**Zswim1 – Zinc finger SWIM domain-containing protein 1 in Mus musculus**

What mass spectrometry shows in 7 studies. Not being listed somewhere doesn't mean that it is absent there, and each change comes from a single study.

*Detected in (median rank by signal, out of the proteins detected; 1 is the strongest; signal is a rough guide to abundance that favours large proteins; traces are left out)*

spermatogonia	#3200 of 4600 (1 study)
embryonic stem cells	#4400 of 7700 (2 studies, 4000 to 4700)
pluripotent stem cells	#4200 of 7000 (1 study)

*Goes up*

4F mini-oocytes (day 21) vs in vivo fully grown oocytes [oocyte-like cells (mini-oocytes) induced in culture from mouse embryonic stem cells vs fully grown oocytes collected from ovaries of mice]: 1.7× (n=3)

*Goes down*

cycloheximide (12 h) vs untreated (12 h) [cultured early preimplantation embryos of mice]: 4.3× (n=2)

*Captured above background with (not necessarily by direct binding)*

Klf2 pull-down vs control pull-down [nuclear extracts of mouse embryonic stem cells incubated with beads]: 2.3× (n=2, technical repeats)